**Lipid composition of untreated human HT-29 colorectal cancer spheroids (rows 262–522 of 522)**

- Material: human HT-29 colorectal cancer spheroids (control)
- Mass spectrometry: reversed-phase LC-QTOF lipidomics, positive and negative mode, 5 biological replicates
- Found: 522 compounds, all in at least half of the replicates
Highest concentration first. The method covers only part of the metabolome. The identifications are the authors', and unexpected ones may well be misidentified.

| Rank | Molecule |
| --- | --- |
| 262 | PE 16:0_16:0 |
| 263 | SM 36:1;O2 |
| 264 | PC 16:1_20:2 |
| 265 | PE P-18:1_20:5 |
| 266 | PE 18:1_22:6 |
| 267 | TG 16:0_16:1_22:6 |
| 268 | TG 18:0_18:1_22:6 |
| 269 | TG 16:0_18:0_19:1 |
| 270 | PE 35:1 |
| 271 | PC O-35:9 |
| 272 | PE 34:0 |
| 273 | PC O-35:8 |
| 274 | SHexCer 42:0;O2 |
| 275 | PI 16:0_16:0 |
| 276 | PE P-16:0_22:2 |
| 277 | HexCer 18:1;O2/24:0 |
| 278 | PE 20:0_18:1 |
| 279 | PC O-18:0_20:4 |
| 280 | PE P-17:0_20:4 |
| 281 | TG 14:0_16:0_17:1 |
| 282 | PG 18:1_18:1 |
| 283 | TG 25:0_18:1_18:1 |
| 284 | TG 18:1_20:1_20:1 |
| 285 | PC O-16:2_18:0 |
| 286 | Cer 18:0;O2/24:0;O |
| 287 | FA 17:1 |
| 288 | PC 31:0 |
| 289 | TG 16:0_18:0_20:0 |
| 290 | TG 16:0_18:0_20:4 |
| 291 | TG 14:1_16:1_18:1 |
| 292 | DG 16:1_16:1 |
| 293 | TG 18:1_18:1_26:1 |
| 294 | Cer 18:0;O2/23:0 |
| 295 | PC O-16:0_20:4 |
| 296 | Cer 18:1;O2/23:0 |
| 297 | PE 22:0_18:1 |
| 298 | PI 18:0_20:1 |
| 299 | PC 18:0_20:5 |
| 300 | CAR 20:1 |
| 301 | TG 18:1_18:1_22:6 |
| 302 | SM 42:0;O2 |
| 303 | PC 33:1 |
| 304 | TG 18:0_25:0_18:1 |
| 305 | TG 16:0_16:0_20:4 |
| 306 | PE 18:1_20:1 |
| 307 | PC O-34:2 |
| 308 | PE 18:0_22:6 |
| 309 | PE O-18:1_22:4 |
| 310 | PE 34:4 |
| 311 | PE 17:1_18:1 |
| 312 | TG 17:1_18:1_18:1 |
| 313 | PC 31:1 |
| 314 | PC O-18:1_20:4 |
| 315 | HexCer 41:1;O3 |
| 316 | PC O-21:0_19:0 |
| 317 | PC 42:0 |
| 318 | SM 32:1;O2 |
| 319 | TG 16:0_18:0_21:1 |
| 320 | TG 16:0_16:1_20:4 |
| 321 | Cer 18:0;O2/26:0 |
| 322 | PC 15:0_18:0 |
| 323 | SHexCer 34:0;O3 |
| 324 | PC O-39:9 |
| 325 | PC O-18:0_18:2 |
| 326 | TG 16:1_18:1_18:2 |
| 327 | DG 18:1_20:4 |
| 328 | TG 14:0_16:0_26:0 |
| 329 | PE P-18:1_22:6 |
| 330 | PC 16:1_17:1 |
| 331 | PC 40:1 |
| 332 | TG 16:1_17:1_18:1 |
| 333 | TG 18:0_18:1_22:5 |
| 334 | SHexCer 40:1;O3 |
| 335 | PC 16:1_20:4 |
| 336 | Cer 18:1;O2/18:0 |
| 337 | PC O-39:10 |
| 338 | TG 16:1_18:1_20:4 |
| 339 | TG 16:0_18:1_20:5 |
| 340 | TG 18:0_18:0_20:4 |
| 341 | TG 14:0_16:0_22:6 |
| 342 | PC O-9:0_27:0 |
| 343 | PC O-33:9 |
| 344 | FA 22:1 |
| 345 | Cer 18:1;O2/28:6 |
| 346 | PC 36:4 |
| 347 | TG 18:1_20:1_18:2 |
| 348 | Cer 15:1;O2/15:0 |
| 349 | PG 18:1_22:6 |
| 350 | PC O-38:10 |
| 351 | PI 38:4 |
| 352 | SM 42:1;O2 |
| 353 | PC O-33:1 |
| 354 | TG 23:0_16:1_18:1 |
| 355 | TG 14:0_15:0_18:0 |
| 356 | TG 16:1_18:1_22:6 |
| 357 | TG 12:0_14:0_16:0 |
| 358 | PE P-18:0_22:4 |
| 359 | TG 18:0_18:1_20:5 |
| 360 | PC O-22:0_16:0 |
| 361 | PC 40:0 |
| 362 | PI 32:2 |
| 363 | PC O-38:5 |
| 364 | PS 18:1_22:1 |
| 365 | SM 21:1;O2/20:0 |
| 366 | PC 15:0_22:2 |
| 367 | Cer 18:1;O2/25:0 |
| 368 | PC O-18:2_18:1 |
| 369 | Cer 18:1;O2/14:0 |
| 370 | PC O-34:3 |
| 371 | SM 38:4;O2 |
| 372 | TG 24:0_18:1_22:6 |
| 373 | TG 18:0_18:1_19:1 |
| 374 | PG 16:1_16:1 |
| 375 | Cer 18:0;O2/14:0 |
| 376 | HexCer 18:0;O2/22:0 |
| 377 | PC 32:1 |
| 378 | TG 15:0_16:0_18:0 |
| 379 | SM 18:1;O2/24:0 |
| 380 | PC O-16:1_22:5 |
| 381 | Cer 18:1;O2/26:0 |
| 382 | PC O-21:1_21:1 |
| 383 | PC 34:0 |
| 384 | PC 18:0_22:5 |
| 385 | PC 44:0 |
| 386 | SHexCer 34:2;O2 |
| 387 | SHexCer 42:2;O2 |
| 388 | PS 18:1_24:1 |
| 389 | SHexCer 32:1;O2 |
| 390 | TG 16:0_18:0_20:5 |
| 391 | TG 14:0_14:1_16:1 |
| 392 | PC O-31:0 |
| 393 | PC O-40:10 |
| 394 | PS 40:4 |
| 395 | Cer 18:2;O2/24:0 |
| 396 | PC O-14:1_22:5 |
| 397 | SM 38:1;O2 |
| 398 | PC O-35:7 |
| 399 | PC O-15:1_18:1 |
| 400 | TG 18:0_18:0_22:6 |
| 401 | PC 34:1 |
| 402 | PC O-40:2 |
| 403 | Cer 18:2;O2/16:0 |
| 404 | SHexCer 34:1;O3 |
| 405 | PC 20:1_20:1 |
| 406 | TG 16:1_18:1_16:2 |
| 407 | PC 40:5 |
| 408 | TG 12:0_14:0_16:1 |
| 409 | TG 16:0_18:1_22:4 |
| 410 | PC O-36:3 |
| 411 | PC O-39:8 |
| 412 | PE 18:0_22:5 |
| 413 | SM 17:0;O2/16:1 |
| 414 | PC 35:0 |
| 415 | TG 18:1_18:1_20:5 |
| 416 | SM 34:2;O2 |
| 417 | TG 14:0_15:0_16:0 |
| 418 | PC O-36:10 |
| 419 | TG 18:1_18:1_22:5 |
| 420 | PC O-37:7 |
| 421 | SM 41:0;O2 |
| 422 | TG 17:1_18:1_24:1 |
| 423 | TG 14:0_16:1_17:1 |
| 424 | TG 14:0_18:1_20:4 |
| 425 | HexCer 34:0;O2 |
| 426 | TG 17:1_18:1_26:1 |
| 427 | PC 38:3 |
| 428 | TG 26:0_18:1_22:6 |
| 429 | TG 14:1_18:1_20:4 |
| 430 | ST 27:1;O |
| 431 | PC 38:0 |
| 432 | PC 28:1 |
| 433 | PC 42:2 |
| 434 | PC 37:1 |
| 435 | TG 14:0_15:0_16:1 |
| 436 | TG 16:0_24:0_22:6 |
| 437 | PC O-35:2 |
| 438 | TG 26:0_18:1_20:1 |
| 439 | PC O-31:1 |
| 440 | PC 18:0_22:4 |
| 441 | PE 20:1_20:1 |
| 442 | TG 24:0_16:1_22:6 |
| 443 | PG 16:0_16:1 |
| 444 | Cer 18:1;O2/22:0;O |
| 445 | PC O-40:6 |
| 446 | Cer 18:0;O2/20:0 |
| 447 | TG 16:0_14:1_16:1 |
| 448 | PC O-16:1_22:6 |
| 449 | TG 16:0_26:0_22:6 |
| 450 | Cer 18:1;O2/20:0 |
| 451 | TG 17:2_17:2_17:2 |
| 452 | PC 44:2 |
| 453 | PC 20:2_20:4 |
| 454 | PC O-38:6 |
| 455 | TG 18:1_18:1_19:1 |
| 456 | PG 18:1_20:3 |
| 457 | PC O-14:0_16:1 |
| 458 | PG 16:0_16:0 |
| 459 | TG 20:0_26:0_18:1 |
| 460 | PC 37:3 |
| 461 | TG 18:0_20:1_20:4 |
| 462 | PI 38:2 |
| 463 | TG 18:0_18:0_20:5 |
| 464 | Cer 18:0;O2/24:1 |
| 465 | TG 16:1_18:1_20:5 |
| 466 | TG 16:1_16:1_20:4 |
| 467 | TG 16:1_20:1_21:1 |
| 468 | HexCer 18:1;O2/24:1 |
| 469 | Hex3Cer 34:1;O2 |
| 470 | SM 42:2;O2 |
| 471 | PC O-29:0 |
| 472 | TG 16:1_16:1_22:6 |
| 473 | Cer 18:2;O2/22:0 |
| 474 | TG 16:1_16:1_18:2 |
| 475 | TG 18:0_20:1_25:1 |
| 476 | TG 24:0_18:1_20:4 |
| 477 | TG 14:1_17:1_18:1 |
| 478 | TG 12:0_16:0_22:6 |
| 479 | TG 16:1_18:1_22:5 |
| 480 | TG 18:0_20:0_20:4 |
| 481 | TG 14:1_16:1_16:1 |
| 482 | PC 38:7 |
| 483 | Cer 18:2;O2/24:1 |
| 484 | TG 18:0_20:0_22:6 |
| 485 | TG 18:0_22:0_20:4 |
| 486 | TG 15:0_18:1_22:6 |
| 487 | Hex2Cer 18:1;O2/16:0 |
| 488 | PC 35:3 |
| 489 | PG 18:0_18:1 |
| 490 | TG 10:0_18:0_20:4 |
| 491 | Cer 18:1;O2/26:1 |
| 492 | TG 10:0_14:0_16:0 |
| 493 | TG 15:0_18:0_20:5 |
| 494 | TG 18:0_24:0_20:4 |
| 495 | TG 18:1_18:1_27:1 |
| 496 | TG 18:0_20:4_20:4 |
| 497 | SM 36:2;O2 |
| 498 | TG 16:0_24:1_20:4 |
| 499 | SM 40:2;O2 |
| 500 | SHexCer 35:0;O2 |
| 501 | TG 26:0_18:1_20:4 |
| 502 | TG 16:0_17:1_22:5 |
| 503 | SHexCer 42:3;O2 |
| 504 | TG 22:0_18:1_26:1 |
| 505 | TG 18:1_24:1_22:6 |
| 506 | HexCer 42:1;O2 |
| 507 | TG 16:0_14:1_14:1 |
| 508 | TG 18:1_20:1_22:6 |
| 509 | TG 18:1_20:4_20:4 |
| 510 | SM 38:0;O2 |
| 511 | TG 16:0_20:4_22:6 |
| 512 | TG 18:1_20:1_22:5 |
| 513 | TG 18:1_20:4_22:6 |
| 514 | TG 8:0_16:1_18:1 |
| 515 | TG 18:1_26:1_20:4 |
| 516 | TG 10:0_12:0_18:1 |
| 517 | TG 10:0_17:1_18:1 |
| 518 | TG 18:0_20:4_22:6 |
| 519 | TG 26:0_16:1_26:1 |
| 520 | TG 18:1_24:1_20:4 |
| 521 | TG 9:0_16:0_18:1 |
| 522 | TG 16:1_24:1_22:6 |